# Protein composition of adult mouse hippocampus from wild-type and neuronal ATase-overexpressing mice [1-208 of 3124]

Hippocampus was dissected from 4-month-old male mice: wild-type littermates and transgenic animals in which human ATase1/NAT8B or ATase2/NAT8 is overexpressed in forebrain excitatory neurons under a Camk2a-tTA Tet-Off system. These two enzymes acetylate lysines of newly made glycoproteins inside the endoplasmic reticulum, using acetyl-CoA imported from the cytosol, and help decide which proteins proceed through the secretory pathway. The genotypes are pooled here to give an overall picture of hippocampal protein content.

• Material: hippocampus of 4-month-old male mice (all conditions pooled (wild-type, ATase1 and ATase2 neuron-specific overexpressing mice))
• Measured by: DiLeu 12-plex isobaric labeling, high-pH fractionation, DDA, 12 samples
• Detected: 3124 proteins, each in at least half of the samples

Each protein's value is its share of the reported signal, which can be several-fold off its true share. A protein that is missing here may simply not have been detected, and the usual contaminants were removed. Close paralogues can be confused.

Rank,Gene,Protein name,Share (%)
1,Sptan1,"Spectrin alpha chain, non-erythrocytic 1",1.1
2,Actg1/Actb,"Actin, cytoplasmic 2",0.7
3,Cltc,Clathrin heavy chain 1,0.67
4,Tubb4b,Tubulin beta-4B chain,0.66
5,Sptbn1,"Spectrin beta chain, non-erythrocytic 1",0.61
6,Atp1a3,Sodium/potassium-transporting ATPase subunit alpha-3,0.55
7,Tuba1a/Tuba3a,Tubulin alpha-1A chain,0.55
8,Dync1h1,Cytoplasmic dynein 1 heavy chain 1,0.5
9,Mbp,Myelin basic protein,0.45
10,Dpysl2,Dihydropyrimidinase-related protein 2,0.43
11,Nsf,Vesicle-fusing ATPase,0.42
12,Plec,Plectin,0.39
13,Map1a,Microtubule-associated protein 1A,0.38
14,Hspa8,Heat shock cognate 71 kDa protein,0.38
15,Camk2a,Calcium/calmodulin-dependent protein kinase type II subunit alpha,0.38
16,Hk1,Hexokinase-1,0.35
17,Ckb,Creatine kinase B-type,0.34
18,Pkm,Pyruvate kinase PKM,0.34
19,Ank2,Ankyrin-2,0.33
20,Bsn,Protein bassoon,0.33
21,Dnm1,Dynamin-1,0.32
22,Aco2,"Aconitate hydratase, mitochondrial",0.3
23,Atp5f1b,"ATP synthase F(1) complex catalytic subunit beta, mitochondrial",0.29
24,Gnb2,Guanine nucleotide-binding protein G(I)/G(S)/G(T) subunit beta-2,0.29
25,Atp5f1a,"ATP synthase F(1) complex subunit alpha, mitochondrial",0.28
26,Syn1,Synapsin-1,0.27
27,Nefm,Neurofilament medium polypeptide,0.27
28,Map2,Microtubule-associated protein 2,0.27
29,Aldoa,Fructose-bisphosphate aldolase A,0.27
30,Map1b,Microtubule-associated protein 1B,0.26
31,Syngap1,Ras/Rap GTPase-activating protein SynGAP,0.24
32,Ywhae,14-3-3 protein epsilon,0.24
33,Ogdh,2-oxoglutarate dehydrogenase complex component E1,0.22
34,Ppp3ca,Protein phosphatase 3 catalytic subunit alpha,0.22
35,Sdha,"Succinate dehydrogenase [ubiquinone] flavoprotein subunit, mitochondrial",0.21
36,Gpi,Glucose-6-phosphate isomerase,0.21
37,Slc25a5,ADP/ATP translocase 2,0.21
38,Atp2b2,Plasma membrane calcium-transporting ATPase 2,0.21
39,Vcp,Transitional endoplasmic reticulum ATPase,0.21
40,Myh10,Myosin-10,0.2
41,Cnp,"2',3'-cyclic-nucleotide 3'-phosphodiesterase",0.2
42,Atp6v1a,V-type proton ATPase catalytic subunit A,0.2
43,Dmxl2,DmX-like protein 2,0.2
44,Ywhaz,14-3-3 protein zeta/delta,0.2
45,Atp1a2,Sodium/potassium-transporting ATPase subunit alpha-2,0.2
46,Fasn,Fatty acid synthase,0.2
47,Tpi1,Triosephosphate isomerase,0.2
48,Atp6v0a1,V-type proton ATPase 116 kDa subunit a 1,0.19
49,Plp1,Myelin proteolipid protein,0.19
50,Camk2b,Calcium/calmodulin-dependent protein kinase type II subunit beta,0.19
51,Hsp90aa1,Heat shock protein HSP 90-alpha,0.19
52,Actn1,Alpha-actinin-1,0.19
53,Slc1a2,Excitatory amino acid transporter 2,0.19
54,Epb41l3,Band 4.1-like protein 3,0.19
55,Atp6v1b2,"V-type proton ATPase subunit B, brain isoform",0.18
56,Ncam1,Neural cell adhesion molecule 1,0.18
57,Hba,Hemoglobin subunit alpha,0.18
58,Mdh2,"Malate dehydrogenase, mitochondrial",0.18
59,Got2,"Aspartate aminotransferase, mitochondrial",0.18
60,Glul,Glutamine synthetase,0.18
61,Myo5a,Unconventional myosin-Va,0.18
62,Dlg4,Disks large homolog 4,0.17
63,Macf1,"Microtubule-actin cross-linking factor 1, isoforms 1/2/3/4",0.17
64,Pgam1,Phosphoglycerate mutase 1,0.17
65,Ap2a1,AP-2 complex subunit alpha-1,0.17
66,Gnao1,Guanine nucleotide-binding protein G(o) subunit alpha,0.17
67,Ina,Alpha-internexin,0.17
68,Uqcrc1,"Cytochrome b-c1 complex subunit 1, mitochondrial",0.16
69,Stxbp1,Syntaxin-binding protein 1,0.16
70,Ncan,Neurocan core protein,0.16
71,Tnr,Tenascin-R,0.16
72,Icam5,Intercellular adhesion molecule 5,0.16
73,Prkcg,Protein kinase C gamma type,0.16
74,Glud1,"Glutamate dehydrogenase 1, mitochondrial",0.16
75,Gpm6a,Neuronal membrane glycoprotein M6-a,0.16
76,Pygb,"Glycogen phosphorylase, brain form",0.16
77,Slc12a5,Solute carrier family 12 member 5,0.16
78,Pclo,Protein piccolo,0.15
79,Ap2b1,AP-2 complex subunit beta,0.15
80,Dbn1,Drebrin,0.15
81,Ndufs1,"NADH-ubiquinone oxidoreductase 75 kDa subunit, mitochondrial",0.15
82,Pdha1,"Pyruvate dehydrogenase E1 component subunit alpha, somatic form, mitochondrial",0.15
83,Pfkm,"ATP-dependent 6-phosphofructokinase, muscle type",0.15
84,Nrcam,Neuronal cell adhesion molecule,0.15
85,Slc25a12,"Electrogenic aspartate/glutamate antiporter SLC25A12, mitochondrial",0.15
86,Gpd2,"Glycerol-3-phosphate dehydrogenase, mitochondrial",0.15
87,Crmp1,Dihydropyrimidinase-related protein 1,0.15
88,Lrp1,Prolow-density lipoprotein receptor-related protein 1,0.15
89,Cntn1,Contactin-1,0.14
90,Hsp90ab1,Heat shock protein HSP 90-beta,0.14
91,Ppp2r1a,Serine/threonine-protein phosphatase 2A 65 kDa regulatory subunit A alpha isoform,0.14
92,Immt,MICOS complex subunit Mic60,0.14
93,Synj1,Synaptojanin-1,0.14
94,Eef2,Elongation factor 2,0.14
95,Acly,ATP-citrate synthase,0.14
96,Snap25,Synaptosomal-associated protein 25,0.14
97,Fkbp1a,Peptidyl-prolyl cis-trans isomerase FKBP1A,0.14
98,Myo18a,Unconventional myosin-XVIIIa,0.14
99,Map6,Microtubule-associated protein 6,0.14
100,Syn2,Synapsin-2,0.14
101,Sptb,"Spectrin beta chain, erythrocytic",0.14
102,Dctn1,Dynactin subunit 1,0.14
103,Nme1,Nucleoside diphosphate kinase A,0.14
104,Tf,Serotransferrin,0.14
105,Atp1b1,Sodium/potassium-transporting ATPase subunit beta-1,0.13
106,Cyfip2,Cytoplasmic FMR1-interacting protein 2,0.13
107,Pgk1,Phosphoglycerate kinase 1,0.13
108,Cadps,Calcium-dependent secretion activator 1,0.13
109,Wdr7,WD repeat-containing protein 7,0.13
110,Atp1a1,Sodium/potassium-transporting ATPase subunit alpha-1,0.13
111,Hpca/Ncald,Neuron-specific calcium-binding protein hippocalcin,0.13
112,Sod1,Superoxide dismutase [Cu-Zn],0.13
113,Nefl,Neurofilament light polypeptide,0.13
114,Uqcrc2,"Cytochrome b-c1 complex subunit 2, mitochondrial",0.13
115,Add1,Alpha-adducin,0.13
116,Stx1b,Syntaxin-1B,0.13
117,Cntnap1,Contactin-associated protein 1,0.13
118,Hspa12a,Heat shock 70 kDa protein 12A,0.13
119,Gstm1,Glutathione S-transferase Mu 1,0.13
120,Uba1,Ubiquitin-like modifier-activating enzyme 1,0.13
121,Gfap,Glial fibrillary acidic protein,0.13
122,Vdac1,Non-selective voltage-gated ion channel VDAC1,0.13
123,Eef1a1,Elongation factor 1-alpha 1,0.12
124,Bcan,Brevican core protein,0.12
125,Wdr1,WD repeat-containing protein 1,0.12
126,Gapdh,Glyceraldehyde-3-phosphate dehydrogenase,0.12
127,Tubb2a,Tubulin beta-2A chain,0.12
128,Bin1,Myc box-dependent-interacting protein 1,0.12
129,Srcin1,SRC kinase signaling inhibitor 1,0.12
130,Dlg2,Disks large homolog 2,0.12
131,Atp2a2,Sarcoplasmic/endoplasmic reticulum calcium ATPase 2,0.12
132,Nptn,Neuroplastin,0.12
133,Capza2,F-actin-capping protein subunit alpha-2,0.12
134,Matr3,Matrin-3,0.12
135,Ap2m1,AP-2 complex subunit mu,0.12
136,Map2k1,Dual specificity mitogen-activated protein kinase kinase 1,0.12
137,Eif3a,Eukaryotic translation initiation factor 3 subunit A,0.12
138,Rph3a,Rabphilin-3A,0.12
139,Sirpa,Tyrosine-protein phosphatase non-receptor type substrate 1,0.12
140,Septin5,Septin-5,0.11
141,Idh2,"Isocitrate dehydrogenase [NADP], mitochondrial",0.11
142,Ahcyl1,S-adenosylhomocysteine hydrolase-like protein 1,0.11
143,Ank3,Ankyrin-3,0.11
144,Hnrnpa2b1,Heterogeneous nuclear ribonucleoproteins A2/B1,0.11
145,Ckmt1,"Creatine kinase U-type, mitochondrial",0.11
146,Ncdn,Neurochondrin,0.11
147,Ryr2,Ryanodine receptor 2,0.11
148,Shank1,SH3 and multiple ankyrin repeat domains protein 1,0.11
149,Oxr1,Oxidation resistance protein 1,0.11
150,Myh9,Myosin-9,0.11
151,Syt1,Synaptotagmin-1,0.11
152,Mapk1,Mitogen-activated protein kinase 1,0.11
153,Atp5pd,"ATP synthase peripheral stalk subunit d, mitochondrial",0.11
154,Napb,Beta-soluble NSF attachment protein,0.11
155,Pc,"Pyruvate carboxylase, mitochondrial",0.11
156,Eif4b,Eukaryotic translation initiation factor 4B,0.1
157,Septin8,Septin-8,0.1
158,Actr3,Actin-related protein 3,0.1
159,Hist1h2bp/H2bc12/H2bc3/…,Histone H2B type 1-P,0.1
160,Plcb1,"1-phosphatidylinositol 4,5-bisphosphate phosphodiesterase beta-1",0.1
161,Dnm1l,Dynamin-1-like protein,0.1
162,Atp2b1,Plasma membrane calcium-transporting ATPase 1,0.1
163,Gdi1,Rab GDP dissociation inhibitor alpha,0.1
164,Nfasc,Neurofascin,0.1
165,Kif21a,Kinesin-like protein KIF21A,0.1
166,Thy1,Thy-1 membrane glycoprotein,0.098
167,Opa1,"Dynamin-like GTPase OPA1, mitochondrial",0.097
168,Mdh1,"Malate dehydrogenase, cytoplasmic",0.097
169,Cs,"Citrate synthase, mitochondrial",0.097
170,Ppp1ca/Ppp1cc,Serine/threonine-protein phosphatase PP1-alpha catalytic subunit,0.097
171,Arpc1a,Actin-related protein 2/3 complex subunit 1A,0.097
172,Trio,Triple functional domain protein,0.096
173,Sfpq,"Splicing factor, proline- and glutamine-rich",0.096
174,Hbb-b2/Hbb-b1,Hemoglobin subunit beta-2,0.096
175,Vim,Vimentin,0.096
176,Cadm3,Cell adhesion molecule 3,0.095
177,Caskin1,Caskin-1,0.094
178,Dhx9,ATP-dependent RNA helicase A,0.094
179,Basp1,Brain acid soluble protein 1,0.094
180,Rap1gds1,Rap1 GTPase-GDP dissociation stimulator 1,0.093
181,Phf24,PHD finger protein 24,0.093
182,Dars1,"Aspartate--tRNA ligase, cytoplasmic",0.093
183,Mink1,Misshapen-like kinase 1,0.093
184,Cfl1,Cofilin-1,0.092
185,Vps35,Vacuolar protein sorting-associated protein 35,0.092
186,Gprin1,G protein-regulated inducer of neurite outgrowth 1,0.092
187,Nrxn1,Neurexin-1,0.091
188,Dld,"Dihydrolipoyl dehydrogenase, mitochondrial",0.091
189,Rtn3,Reticulon-3,0.091
190,Coro1a,Coronin-1A,0.091
191,Epb41l1,Band 4.1-like protein 1,0.091
192,Sbf1,Myotubularin-related protein 5,0.091
193,Slc17a7,Vesicular glutamate transporter 1,0.09
194,Nckap1,Nck-associated protein 1,0.09
195,Ldhb,L-lactate dehydrogenase B chain,0.09
196,Cct2,T-complex protein 1 subunit beta,0.089
197,Kif1a,Kinesin-like protein KIF1A,0.088
198,Slc4a4,Electrogenic sodium bicarbonate cotransporter 1,0.087
199,Crym,Ketimine reductase mu-crystallin,0.087
200,Fscn1,Fascin,0.087
201,Actn4,Alpha-actinin-4,0.087
202,Sh3gl2,Endophilin-A1,0.087
203,Got1,"Aspartate aminotransferase, cytoplasmic",0.087
204,Ptk2b,Protein-tyrosine kinase 2-beta,0.086
205,Hnrnpl,Heterogeneous nuclear ribonucleoprotein L,0.086
206,Phyhip,Phytanoyl-CoA hydroxylase-interacting protein,0.085
207,Rtn1,Reticulon-1,0.085
208,Usp9x,Ubiquitin carboxyl-terminal hydrolase 9X,0.084

The most abundant proteins are structural and synaptic: spectrins, actin, clathrin, tubulins, CaMKII alpha and beta, SynGAP, bassoon and synapsin-1, together with glycolytic and mitochondrial energy enzymes. Myelin proteins (Mbp, Plp1, Cnp) reflect white-matter tracts in the dissection.